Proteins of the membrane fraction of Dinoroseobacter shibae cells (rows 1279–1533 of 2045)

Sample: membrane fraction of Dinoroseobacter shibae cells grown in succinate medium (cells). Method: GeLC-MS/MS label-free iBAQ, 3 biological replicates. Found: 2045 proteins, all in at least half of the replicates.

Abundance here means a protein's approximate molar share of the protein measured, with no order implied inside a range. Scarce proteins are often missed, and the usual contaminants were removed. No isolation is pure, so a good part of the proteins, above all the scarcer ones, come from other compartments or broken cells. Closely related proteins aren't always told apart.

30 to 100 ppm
gene_or_accession	name
aspS	Aspartate--tRNA(Asp/Asn) ligase
dapA	4-hydroxy-tetrahydrodipicolinate synthase
Dshi_0005	Uncharacterized protein
Dshi_0008	Uncharacterized protein
Dshi_0035	thioredoxin domain protein[Dinoroseobacter shibae DFL-12 DSM 16493]
Dshi_0055	DNA polymerase III, delta subunit[Dinoroseobacter shibae DFL-12 DSM 16493]
Dshi_0068	lipoprotein[Dinoroseobacter shibae DFL-12 DSM 16493]
Dshi_0103	alcohol dehydrogenase class[Dinoroseobacter shibae DFL-12 DSM 16493]
Dshi_0107	ferritin-like protein[Dinoroseobacter shibae DFL-12 DSM 16493]
Dshi_0137	endoribonuclease L-PSP[Dinoroseobacter shibae DFL-12 DSM 16493]
Dshi_0148	GCN5-related N-acetyltransferase[Dinoroseobacter shibae DFL-12 DSM 16493]
Dshi_0176	precorrin-4 C11-methyltransferase[Dinoroseobacter shibae DFL-12 DSM 16493]
Dshi_0183	methyltransferase type 11[Dinoroseobacter shibae DFL-12 DSM 16493]
Dshi_0186	phospholipid/glycerol acyltransferase[Dinoroseobacter shibae DFL-12 DSM 16493]
Dshi_0194	GTP pyrophosphokinase[Dinoroseobacter shibae DFL-12 DSM 16493]
Dshi_0237	phenylalanyl-tRNA synthetase, beta subunit[Dinoroseobacter shibae DFL-12 DSM 16493]
Dshi_0313	AAA ATPase central domain protein[Dinoroseobacter shibae DFL-12 DSM 16493]
Dshi_0338	metallo-beta-lactamase family protein[Dinoroseobacter shibae DFL-12 DSM 16493]
Dshi_0361	peptidase M16 protein[Dinoroseobacter shibae DFL-12 DSM 16493]
Dshi_0363	DNA mismatch repair protein MutL[Dinoroseobacter shibae DFL-12 DSM 16493]
Dshi_0384	NUDIX hydrolase
Dshi_0386	N-formylglutamate amidohydrolase[Dinoroseobacter shibae DFL-12 DSM 16493]
Dshi_0419	major facilitator superfamily MFS_1[Dinoroseobacter shibae DFL-12 DSM 16493]
Dshi_0485	MSP domain-containing protein
Dshi_0505	formate dehydrogenase iron-sulfur subunit[Dinoroseobacter shibae DFL-12 DSM 16493]
Dshi_0517	ribose/xylose/arabinose/galactoside ABC-type[Dinoroseobacter shibae DFL-12 DSM 16493]
Dshi_0532	transcriptional regulator[Dinoroseobacter shibae DFL-12 DSM 16493]
Dshi_0533	xylose isomerase domain protein TIM barrel[Dinoroseobacter shibae DFL-12 DSM 16493]
Dshi_0536	dihydrolipoamide acetyltransferase[Dinoroseobacter shibae DFL-12 DSM 16493]
Dshi_0546	ABC-type sugar / sn-glycerol-3-phosphate import[Dinoroseobacter shibae DFL-12 DSM 16493]
Dshi_0554	ribitol 2-dehydrogenase[Dinoroseobacter shibae DFL-12 DSM 16493]
Dshi_0555	ribulokinase[Dinoroseobacter shibae DFL-12 DSM 16493]
Dshi_0562	ABC-type cobalamin/Fe3+-siderophores transport[Dinoroseobacter shibae DFL-12 DSM 16493]
Dshi_0604	amidohydrolase family protein[Dinoroseobacter shibae DFL-12 DSM 16493]
Dshi_0618	Uncharacterized protein
Dshi_0655	ABC peptide transporter[Dinoroseobacter shibae DFL-12 DSM 16493]
Dshi_0667	nitrogen fixation protein fixI[Dinoroseobacter shibae DFL-12 DSM 16493]
Dshi_0672	short-chain dehydrogenase/reductase SDR[Dinoroseobacter shibae DFL-12 DSM 16493]
Dshi_0677	Sulfotransferase family protein
Dshi_0702	WbqC-like family protein[Dinoroseobacter shibae DFL-12 DSM 16493]
Dshi_0704	pyridoxal-phosphate-dependent aminotransferase[Dinoroseobacter shibae DFL-12 DSM 16493]
Dshi_0737	heat shock protein DnaJ domain protein[Dinoroseobacter shibae DFL-12 DSM 16493]
Dshi_0763	transcriptional regulator[Dinoroseobacter shibae DFL-12 DSM 16493]
Dshi_0853	AMP-dependent synthetase and ligase[Dinoroseobacter shibae DFL-12 DSM 16493]
Dshi_0855	transglutaminase domain protein[Dinoroseobacter shibae DFL-12 DSM 16493]
Dshi_0856	protein of unknown function DUF404[Dinoroseobacter shibae DFL-12 DSM 16493]
Dshi_0859	ABC transporter related[Dinoroseobacter shibae DFL-12 DSM 16493]
Dshi_0860	inner-membrane translocator[Dinoroseobacter shibae DFL-12 DSM 16493]
Dshi_0880	hydratase/decarboxylase[Dinoroseobacter shibae DFL-12 DSM 16493]
Dshi_0890	ornithine cyclodeaminase[Dinoroseobacter shibae DFL-12 DSM 16493]
Dshi_0891	cysteine synthase A[Dinoroseobacter shibae DFL-12 DSM 16493]
Dshi_0898	Virulence factor
Dshi_0901	ABC transporter related[Dinoroseobacter shibae DFL-12 DSM 16493]
Dshi_0912	thiazole biosynthesis family protein[Dinoroseobacter shibae DFL-12 DSM 16493]
Dshi_0918	auxin efflux carrier[Dinoroseobacter shibae DFL-12 DSM 16493]
Dshi_0931	alcohol dehydrogenase GroES domain protein[Dinoroseobacter shibae DFL-12 DSM 16493]
Dshi_0974	extracellular solute-binding protein family 1[Dinoroseobacter shibae DFL-12 DSM 16493]
Dshi_0990	putative DNA helicase related protein[Dinoroseobacter shibae DFL-12 DSM 16493]
Dshi_1003	aminoglycoside phosphotransferase[Dinoroseobacter shibae DFL-12 DSM 16493]
Dshi_1006	major facilitator superfamily MFS_1[Dinoroseobacter shibae DFL-12 DSM 16493]
Dshi_1055	ABC transporter related[Dinoroseobacter shibae DFL-12 DSM 16493]
Dshi_1067	superoxide dismutase[Dinoroseobacter shibae DFL-12 DSM 16493]
Dshi_1074	homocysteine S-methyltransferase[Dinoroseobacter shibae DFL-12 DSM 16493]
Dshi_1086	Uncharacterized protein
Dshi_1089	TRAP dicarboxylate transporter- DctP subunit[Dinoroseobacter shibae DFL-12 DSM 16493]
Dshi_1138	DNA protecting protein DprA[Dinoroseobacter shibae DFL-12 DSM 16493]
Dshi_1139	peptidase U62 modulator of DNA gyrase[Dinoroseobacter shibae DFL-12 DSM 16493]
Dshi_1150	ferredoxin--NADP(+) reductase[Dinoroseobacter shibae DFL-12 DSM 16493]
Dshi_1172	peptide chain release factor 2[Dinoroseobacter shibae DFL-12 DSM 16493]
Dshi_1176	peptidase M23B[Dinoroseobacter shibae DFL-12 DSM 16493]
Dshi_1179	YhdP central domain-containing protein
Dshi_1182	5-aminolevulinic acid synthase[Dinoroseobacter shibae DFL-12 DSM 16493]
Dshi_1192	DNA polymerase III chi subunit HolC[Dinoroseobacter shibae DFL-12 DSM 16493]
Dshi_1229	peptidase C26[Dinoroseobacter shibae DFL-12 DSM 16493]
Dshi_1235	xylulokinase[Dinoroseobacter shibae DFL-12 DSM 16493]
Dshi_1238	molybdopterin oxidoreductase Fe4S4 region[Dinoroseobacter shibae DFL-12 DSM 16493]
Dshi_1275	monosaccharide-transporting ATPase[Dinoroseobacter shibae DFL-12 DSM 16493]
Dshi_1276	ABC transporter related[Dinoroseobacter shibae DFL-12 DSM 16493]
Dshi_1282	formate dehydrogenase, alpha subunit[Dinoroseobacter shibae DFL-12 DSM 16493]
Dshi_1296	DegT/DnrJ/EryC1/StrS aminotransferase[Dinoroseobacter shibae DFL-12 DSM 16493]
Dshi_1307	NADH-ubiquinone/plastoquinone oxidoreductase[Dinoroseobacter shibae DFL-12 DSM 16493]
Dshi_1349	ABC transporter related[Dinoroseobacter shibae DFL-12 DSM 16493]
Dshi_1354	binding-protein-dependent transport systems[Dinoroseobacter shibae DFL-12 DSM 16493]
Dshi_1361	D-lactate dehydrogenase[Dinoroseobacter shibae DFL-12 DSM 16493]
Dshi_1366	aminotransferase class-III[Dinoroseobacter shibae DFL-12 DSM 16493]
Dshi_1372	binding-protein-dependent transport systems[Dinoroseobacter shibae DFL-12 DSM 16493]
Dshi_1392	DUF2155 domain-containing protein
Dshi_1408	integral membrane sensor signal transduction[Dinoroseobacter shibae DFL-12 DSM 16493]
Dshi_1416	ABC transporter related[Dinoroseobacter shibae DFL-12 DSM 16493]
Dshi_1425	aldehyde dehydrogenase[Dinoroseobacter shibae DFL-12 DSM 16493]
Dshi_1446	aminotransferase class-III[Dinoroseobacter shibae DFL-12 DSM 16493]
Dshi_1534	phosphate transport system permease protein[Dinoroseobacter shibae DFL-12 DSM 16493]
Dshi_1556	putative ATP-dependent AMP-binding enzyme[Dinoroseobacter shibae DFL-12 DSM 16493]
Dshi_1594	putative alpha/beta hydrolase[Dinoroseobacter shibae DFL-12 DSM 16493]
Dshi_1599	spermidine/putrescine transport system permease[Dinoroseobacter shibae DFL-12 DSM 16493]
Dshi_1626	sufD[Dinoroseobacter shibae DFL-12 DSM 16493]
Dshi_1632	cysteine desulfurase[Dinoroseobacter shibae DFL-12 DSM 16493]
Dshi_1641	DUF1330 domain-containing protein
Dshi_1645	rRNA (cytosine-C(5)-)-methyltransferase[Dinoroseobacter shibae DFL-12 DSM 16493]
Dshi_1658	metal transport system ATP-binding protein[Dinoroseobacter shibae DFL-12 DSM 16493]
Dshi_1662	periplasmic binding protein-like II[Dinoroseobacter shibae DFL-12 DSM 16493]
Dshi_1673	phosphatase[Dinoroseobacter shibae DFL-12 DSM 16493]
Dshi_1692	uroporphyrinogen-III C-methyltransferase[Dinoroseobacter shibae DFL-12 DSM 16493]
Dshi_1693	cobyrinic acid A,C-diamide synthase[Dinoroseobacter shibae DFL-12 DSM 16493]
Dshi_1725	putative Segregation and condensation protein A[Dinoroseobacter shibae DFL-12 DSM 16493]
Dshi_1736	putative cell division protein ZapA[Dinoroseobacter shibae DFL-12 DSM 16493]
Dshi_1752	3-hydroxyisobutyrate dehydrogenase[Dinoroseobacter shibae DFL-12 DSM 16493]
Dshi_1753	enoyl-CoA hydratase[Dinoroseobacter shibae DFL-12 DSM 16493]
Dshi_1766	LysM domain-containing protein
Dshi_1773	putative metalloprotease[Dinoroseobacter shibae DFL-12 DSM 16493]
Dshi_1775	putative glutamate--ammonia ligase[Dinoroseobacter shibae DFL-12 DSM 16493]
Dshi_1796	anthranilate synthase component 1[Dinoroseobacter shibae DFL-12 DSM 16493]
Dshi_1812	DUF924 domain-containing protein
Dshi_1816	mscS family protein[Dinoroseobacter shibae DFL-12 DSM 16493]
Dshi_1845	putative flagellar motor switch protein fliG[Dinoroseobacter shibae DFL-12 DSM 16493]
Dshi_1850	DUF1223 domain-containing protein
Dshi_1882	putative acetyltransferase[Dinoroseobacter shibae DFL-12 DSM 16493]
Dshi_1917	putative modification methylase[Dinoroseobacter shibae DFL-12 DSM 16493]
Dshi_1920	Metallo-beta-lactamase domain-containing protein
Dshi_1933	isoleucyl-tRNA synthetase[Dinoroseobacter shibae DFL-12 DSM 16493]
Dshi_1937	YcjX-like family protein[Dinoroseobacter shibae DFL-12 DSM 16493]
Dshi_1945	putative permease component of branched-chain[Dinoroseobacter shibae DFL-12 DSM 16493]
Dshi_1956	putative NAD-dependent epimerase/dehydratase[Dinoroseobacter shibae DFL-12 DSM 16493]
Dshi_1977	periplasmic binding protein[Dinoroseobacter shibae DFL-12 DSM 16493]
Dshi_1986	monomeric isocitrate dehydrogenase[Dinoroseobacter shibae DFL-12 DSM 16493]
Dshi_2009	putative phosphonates-binding periplasmic[Dinoroseobacter shibae DFL-12 DSM 16493]
Dshi_2023	putative ABC transporter permease component[Dinoroseobacter shibae DFL-12 DSM 16493]
Dshi_2029	HTH-type transcriptional repressor[Dinoroseobacter shibae DFL-12 DSM 16493]
Dshi_2035	putative gluconate 5-dehydrogenase[Dinoroseobacter shibae DFL-12 DSM 16493]
Dshi_2056	Nudix hydrolase domain-containing protein
Dshi_2060	aconitate hydratase 2[Dinoroseobacter shibae DFL-12 DSM 16493]
Dshi_2083	Thioesterase domain-containing protein
Dshi_2091	putative glycosyltransferase[Dinoroseobacter shibae DFL-12 DSM 16493]
Dshi_2096	cobyric acid synthase[Dinoroseobacter shibae DFL-12 DSM 16493]
Dshi_2108	Cyclic nucleotide-binding domain-containing protein
Dshi_2113	serine hydroxymethyltransferase[Dinoroseobacter shibae DFL-12 DSM 16493]
Dshi_2125	HTH-type transcriptional regulator[Dinoroseobacter shibae DFL-12 DSM 16493]
Dshi_2174	putative phage major capsid protein[Dinoroseobacter shibae DFL-12 DSM 16493]
Dshi_2206	lysyl-tRNA synthetase[Dinoroseobacter shibae DFL-12 DSM 16493]
Dshi_2218	putative Acyl-CoA thioester hydrolase[Dinoroseobacter shibae DFL-12 DSM 16493]
Dshi_2223	putative amino-acid ABC transporter permease[Dinoroseobacter shibae DFL-12 DSM 16493]
Dshi_2231	Phasin domain-containing protein
Dshi_2242	histidinol dehydrogenase[Dinoroseobacter shibae DFL-12 DSM 16493]
Dshi_2244	DNA repair protein MmcB-related protein
Dshi_2268	TadE-like domain-containing protein
Dshi_2274	fructose-1,6-bisphosphatase class II[Dinoroseobacter shibae DFL-12 DSM 16493]
Dshi_2337	putative cytochrome P450[Dinoroseobacter shibae DFL-12 DSM 16493]
Dshi_2338	Uncharacterized protein
Dshi_2428	RNA polymerase[Dinoroseobacter shibae DFL-12 DSM 16493]
Dshi_2436	short-chain dehydrogenase/reductase[Dinoroseobacter shibae DFL-12 DSM 16493]
Dshi_2472	peptidoglycan synthetase ftsI precursor[Dinoroseobacter shibae DFL-12 DSM 16493]
Dshi_2521	transcriptional regulator[Dinoroseobacter shibae DFL-12 DSM 16493]
Dshi_2577	putative RNA methylase[Dinoroseobacter shibae DFL-12 DSM 16493]
Dshi_2610	ribosomal large subunit pseudouridine synthase[Dinoroseobacter shibae DFL-12 DSM 16493]
Dshi_2645	pyrroline-5-carboxylate reductase[Dinoroseobacter shibae DFL-12 DSM 16493]
Dshi_2660	putative carbon monoxide dehydrogenase[Dinoroseobacter shibae DFL-12 DSM 16493]
Dshi_2676	histidine kinase[Dinoroseobacter shibae DFL-12 DSM 16493]
Dshi_2715	putative ATP-dependent RNA helicase[Dinoroseobacter shibae DFL-12 DSM 16493]
Dshi_2731	ferredoxin-6[Dinoroseobacter shibae DFL-12 DSM 16493]
Dshi_2761	Uncharacterized transporter
Dshi_2777	putative transcriptional regulator[Dinoroseobacter shibae DFL-12 DSM 16493]
Dshi_2796	heat shock protein[Dinoroseobacter shibae DFL-12 DSM 16493]
Dshi_2855	methylmalonyl-CoA mutase[Dinoroseobacter shibae DFL-12 DSM 16493]
Dshi_2862	Glycosyltransferase 2-like domain-containing protein
Dshi_2906	AAA+ ATPase domain-containing protein
Dshi_2913	ABC transporter ATP binding protein[Dinoroseobacter shibae DFL-12 DSM 16493]
Dshi_2914	putative alpha/beta hydrolase[Dinoroseobacter shibae DFL-12 DSM 16493]
Dshi_2918	N-acetyltransferase domain-containing protein
Dshi_2927	riboflavin biosynthesis protein[Dinoroseobacter shibae DFL-12 DSM 16493]
Dshi_2947	homospermidine synthase[Dinoroseobacter shibae DFL-12 DSM 16493]
Dshi_2969	Carboxymuconolactone decarboxylase-like domain-containing protein
Dshi_3001	TRAP transporter - DctM subunit[Dinoroseobacter shibae DFL-12 DSM 16493]
Dshi_3006	ribulose-phosphate 3-epimerase[Dinoroseobacter shibae DFL-12 DSM 16493]
Dshi_3021	gamma-glutamyl-gamma-aminobutyraldehyde[Dinoroseobacter shibae DFL-12 DSM 16493]
Dshi_3037	efflux transporter[Dinoroseobacter shibae DFL-12 DSM 16493]
Dshi_3047	2-hydroxy-3-oxopropionate reductase[Dinoroseobacter shibae DFL-12 DSM 16493]
Dshi_3050	citrate lyase subunit beta[Dinoroseobacter shibae DFL-12 DSM 16493]
Dshi_3065	EAL domain protein[Dinoroseobacter shibae DFL-12 DSM 16493]
Dshi_3068	transcriptional regulator[Dinoroseobacter shibae DFL-12 DSM 16493]
Dshi_3104	molybdopterin-converting factor subunit 1[Dinoroseobacter shibae DFL-12 DSM 16493]
Dshi_3112	nonspecific acid phosphatase[Dinoroseobacter shibae DFL-12 DSM 16493]
Dshi_3123	Uncharacterized protein conserved in bacteria
Dshi_3127	sugar ABC transporter[Dinoroseobacter shibae DFL-12 DSM 16493]
Dshi_3147	DUF306 domain-containing protein
Dshi_3152	Putative hydro-lyase Dshi_3152
Dshi_3207	protein of unknown function DUF989[Dinoroseobacter shibae DFL-12 DSM 16493]
Dshi_3215	CRISPR-associated protein, Cse1 family[Dinoroseobacter shibae DFL-12 DSM 16493]
Dshi_3217	CRISPR-associated protein[Dinoroseobacter shibae DFL-12 DSM 16493]
Dshi_3234	leucine aminopeptidase[Dinoroseobacter shibae DFL-12 DSM 16493]
Dshi_3270	HTH crp-type domain-containing protein
Dshi_3291	NAD-dependent epimerase/dehydratase domain-containing protein
Dshi_3295	geranyltranstransferase[Dinoroseobacter shibae DFL-12 DSM 16493]
Dshi_3324	D-lactate dehydrogenase[Dinoroseobacter shibae DFL-12 DSM 16493]
Dshi_3326	TRAP transporter - DctP subunit[Dinoroseobacter shibae DFL-12 DSM 16493]
Dshi_3332	sensor histidine kinase/response regulator[Dinoroseobacter shibae DFL-12 DSM 16493]
Dshi_3336	Thioesterase superfamily protein
Dshi_3338	penicillin-insensitive murein endopeptidase[Dinoroseobacter shibae DFL-12 DSM 16493]
Dshi_3345	nicotinate phosphoribosyltransferase[Dinoroseobacter shibae DFL-12 DSM 16493]
Dshi_3354	predicted ATPase involved in cell division FtsE[Dinoroseobacter shibae DFL-12 DSM 16493]
Dshi_3360	flagellar biosynthesis regulatory protein FlaF[Dinoroseobacter shibae DFL-12 DSM 16493]
Dshi_3373	chromosomal replication initiation protein[Dinoroseobacter shibae DFL-12 DSM 16493]
Dshi_3394	oxidoreductase domain protein[Dinoroseobacter shibae DFL-12 DSM 16493]
Dshi_3397	TRAP transporter - DctP subunit[Dinoroseobacter shibae DFL-12 DSM 16493]
Dshi_3403	acyl-CoA synthetase (AMP-forming)/AMP-acid[Dinoroseobacter shibae DFL-12 DSM 16493]
Dshi_3432	sensor histidine kinase RegB[Dinoroseobacter shibae DFL-12 DSM 16493]
Dshi_3438	double-strand break repair helicase AddA[Dinoroseobacter shibae DFL-12 DSM 16493]
Dshi_3473	threonine dehydratase biosynthetic[Dinoroseobacter shibae DFL-12 DSM 16493]
Dshi_3474	3-carboxy-cis,cis-muconate cycloisomerase[Dinoroseobacter shibae DFL-12 DSM 16493]
Dshi_3503	magnesium-chelatase 60 kDa subunit[Dinoroseobacter shibae DFL-12 DSM 16493]
Dshi_3506	nitrilase/cyanide hydratase and apolipoprotein[Dinoroseobacter shibae DFL-12 DSM 16493]
Dshi_3519	bacteriachlorophyllide reductase iron protein[Dinoroseobacter shibae DFL-12 DSM 16493]
Dshi_3529	PUCC protein[Dinoroseobacter shibae DFL-12 DSM 16493]
Dshi_3539	PUCC protein[Dinoroseobacter shibae DFL-12 DSM 16493]
Dshi_3573	putative ABC-2 type transporter[Dinoroseobacter shibae DFL-12 DSM 16493]
Dshi_3578	glycosyl transferase[Dinoroseobacter shibae DFL-12 DSM 16493]
Dshi_3582	PTS IIA-like nitrogen-regulatory protein PtsN[Dinoroseobacter shibae DFL-12 DSM 16493]
Dshi_3592	Cadherin domain-containing protein
Dshi_3598	ErfK/YbiS/YcfS/YnhG family protein[Dinoroseobacter shibae DFL-12 DSM 16493]
Dshi_3607	ErfK/YbiS/YcfS/YnhG family protein[Dinoroseobacter shibae DFL-12 DSM 16493]
Dshi_3641	CagE TrbE VirB component of type IV transporter[Dinoroseobacter shibae DFL-12 DSM 16493]
Dshi_3646	conjugal transfer protein TrbG/VirB9/CagX[Dinoroseobacter shibae DFL-12 DSM 16493]
Dshi_3708	transcriptional regulator[Dinoroseobacter shibae DFL-12 DSM 16493]
Dshi_3715	transcriptional regulator[Dinoroseobacter shibae DFL-12 DSM 16493]
Dshi_3723	enoyl-CoA hydratase/isomerase[Dinoroseobacter shibae DFL-12 DSM 16493]
Dshi_3784	cytochrome c[Dinoroseobacter shibae DFL-12 DSM 16493]
Dshi_3828	transcriptional regulator PaaX[Dinoroseobacter shibae DFL-12 DSM 16493]
Dshi_3839	ferritin Dps family protein[Dinoroseobacter shibae DFL-12 DSM 16493]
Dshi_3855	partitioning protein ParA[Dinoroseobacter shibae DFL-12 DSM 16493]
Dshi_3862	Heparinase II/III-like C-terminal domain-containing protein
Dshi_3984	Uncharacterized protein
Dshi_3985	TrbL/VirB6 plasmid conjugal transfer protein[Dinoroseobacter shibae DFL-12 DSM 16493]
Dshi_4009	transcriptional regulator[Dinoroseobacter shibae DFL-12 DSM 16493]
Dshi_4088	Uncharacterized protein
Dshi_4120	sugar transferase[Dinoroseobacter shibae DFL-12 DSM 16493]
Dshi_4122	Sulfotransferase family protein
Dshi_4133	oligosaccharide biosynthesis protein Alg14 like[Dinoroseobacter shibae DFL-12 DSM 16493]
Dshi_4154	beta-lactamase domain protein[Dinoroseobacter shibae DFL-12 DSM 16493]
Dshi_4164	ATPase[Dinoroseobacter shibae DFL-12 DSM 16493]
Dshi_4216	ABC-1 domain protein[Dinoroseobacter shibae DFL-12 DSM 16493]
Dshi_5004	D-lactate dehydrogenase[Dinoroseobacter shibae DFL-12 DSM 16493]
Dshi_5007	Uncharacterized protein
fabZ	3-hydroxyacyl-[acyl-carrier-protein] dehydratase FabZ
ftsQ	Cell division protein FtsQ
gatB	Aspartyl/glutamyl-tRNA(Asn/Gln) amidotransferase subunit B
gltX1	Glutamate--tRNA ligase 1
hslV	ATP-dependent protease subunit HslV
ispH	4-hydroxy-3-methylbut-2-enyl diphosphate reductase
lexA	LexA repressor
ligA	DNA ligase
lpxK	Tetraacyldisaccharide 4'-kinase
metG	Methionine--tRNA ligase
murI	Glutamate racemase
panC	Pantothenate synthetase
trmFO	Methylenetetrahydrofolate--tRNA-(uracil-5-)-methyltransferase TrmFO
trpD	Anthranilate phosphoribosyltransferase